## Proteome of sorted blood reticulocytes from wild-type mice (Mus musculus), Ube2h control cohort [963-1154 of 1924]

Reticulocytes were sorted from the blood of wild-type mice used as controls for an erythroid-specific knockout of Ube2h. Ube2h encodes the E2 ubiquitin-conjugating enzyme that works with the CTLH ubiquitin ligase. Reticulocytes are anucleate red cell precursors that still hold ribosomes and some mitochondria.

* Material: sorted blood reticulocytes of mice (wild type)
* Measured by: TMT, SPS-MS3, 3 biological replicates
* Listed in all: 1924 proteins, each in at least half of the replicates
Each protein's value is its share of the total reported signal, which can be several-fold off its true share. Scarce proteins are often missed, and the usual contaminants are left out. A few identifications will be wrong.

Ranbp2: 0.018%; Mtx1: 0.018%; Drg1: 0.018%; Epb41l1: 0.018%; Mri1: 0.018%; Srp9: 0.018%; Eif2ak2: 0.018%; Samm50: 0.018%; Itpa: 0.018%; Oxct1: 0.018%; Csde1: 0.018%; Grpel1: 0.018%; Slc25a21: 0.018%; Ndufa10: 0.018%; Me3: 0.018%; Pdia4: 0.018%.
Dapk2: 0.018%; Rhog: 0.018%; Rps12: 0.018%; Rps29: 0.018%; Psph: 0.018%; Snf8: 0.018%; Dnajb6: 0.018%; Rragc: 0.018%; Vmn2r70: 0.018%; Ctsb: 0.018%; Rpl36: 0.017%; Lsm2: 0.017%; Cox4i1: 0.017%; Ube2r2: 0.017%; Suclg1: 0.017%; Mapre3: 0.017%.
Afg3l2: 0.017%; Ddi2: 0.017%; Trim10: 0.017%; Ybx1: 0.017%; Ube2b: 0.017%; Ada: 0.017%; Cdk5: 0.017%; Rpl10a: 0.017%; Exoc5: 0.017%; Prkaca: 0.017%; Bcat2: 0.016%; Rps15: 0.016%; Rpl22l1: 0.016%; Cpne2: 0.016%; Atp5f1c: 0.016%; Lman1: 0.016%.
Stx12: 0.016%; Pgls: 0.016%; Atp1a3: 0.016%; Cops3: 0.016%; Rbks: 0.016%; Ndufv1: 0.016%; Pip4k2b: 0.016%; Dtd2: 0.016%; Wdr37: 0.016%; Nudt5: 0.016%; Gnb2: 0.016%; Chchd3: 0.016%; Txlna: 0.016%; Cops5: 0.016%; Exoc1: 0.016%; Pdcd10: 0.016%.
Slc25a12: 0.016%; Mesd: 0.016%; Pfdn6: 0.016%; Taok3: 0.016%; Gch1: 0.016%; Arpc1a: 0.015%; Prmt1: 0.015%; Fbxo9: 0.015%; Hbb-y: 0.015%; Chmp2a: 0.015%; Upf1: 0.015%; Fam98a: 0.015%; Cd82: 0.015%; Atp6ap1: 0.015%; Snap29: 0.015%; Eif2b2: 0.015%.
Glud1: 0.015%; MLV-related proviral Env polyprotein (P10404): 0.015%; Ubap2l: 0.015%; Actr1a: 0.015%; Naa25: 0.015%; Ddx39b: 0.015%; Slc1a5: 0.015%; Slc7a5: 0.015%; Aldh7a1: 0.015%; Dbnl: 0.015%; Cfl2: 0.015%; Dhx9: 0.015%; Gfus: 0.014%; Ilk: 0.014%; Pikfyve: 0.014%; Vps4b: 0.014%.
Pdhx: 0.014%; Pdia6: 0.014%; Ddx19a: 0.014%; Esyt2: 0.014%; Ostf1: 0.014%; Asap1: 0.014%; Tollip: 0.014%; Hspbp1: 0.014%; Wbp2: 0.014%; Wdr45: 0.014%; Htatip2: 0.014%; Uchl4: 0.014%; Timm44: 0.014%; Kel: 0.014%; Acss2: 0.014%; Tomm40: 0.014%.
Acly: 0.014%; Ubap2: 0.014%; Ighg1: 0.014%; Rap1b: 0.014%; Nucb1: 0.014%; Atg3: 0.014%; Ykt6: 0.014%; Osbp: 0.013%; Aprt: 0.013%; Pym1: 0.013%; Tbc1d8b: 0.013%; Tomm5: 0.013%; Mcts1: 0.013%; Gsk3a: 0.013%; Coro7: 0.013%; Capn5: 0.013%.
Vps4a: 0.013%; Ube2v2: 0.013%; Clic4: 0.013%; Txnrd2: 0.013%; Ndufa8: 0.013%; Vamp8: 0.013%; Fdps: 0.013%; Sugt1: 0.013%; Mat2b: 0.013%; Otud5: 0.013%; Aldh2: 0.013%; Mapre2: 0.013%; Cdk1: 0.013%; Ddt: 0.013%; Myg1: 0.013%; Atp8a1: 0.013%.
Psat1: 0.013%; Nit2: 0.013%; Gss: 0.013%; Wdr44: 0.012%; Uso1: 0.012%; Ppcs: 0.012%; Abcf2: 0.012%; Copa: 0.012%; Pef1: 0.012%; Iah1: 0.012%; Lancl1: 0.012%; Anxa11: 0.012%; Vps29: 0.012%; Csnk2b: 0.012%; Dnm1l: 0.012%; Stk39: 0.012%.
Rpn2: 0.012%; Skic3: 0.012%; Cdk2: 0.012%; Kras: 0.012%; Arhgap1: 0.012%; Rp2: 0.012%; Bax: 0.012%; Ldhb: 0.012%; Myo18a: 0.012%; Actbl2: 0.012%; Gemin5: 0.012%; Sucla2: 0.012%; Snx15: 0.012%; Plcl2: 0.012%; Psma2: 0.012%; Eif2d: 0.012%.
Crkl: 0.012%; Ptbp1: 0.012%; Gusb: 0.012%; Phactr4: 0.012%; Ppp1cb: 0.012%; Slc29a1: 0.012%; Cox5a: 0.012%; Scly: 0.012%; Prpsap2: 0.012%; Ube3a: 0.012%; Pcnp: 0.012%; Txnrd1: 0.012%; Kpna6: 0.012%; Ppp2r5d: 0.012%; Rbbp7: 0.011%; Oxsr1: 0.011%.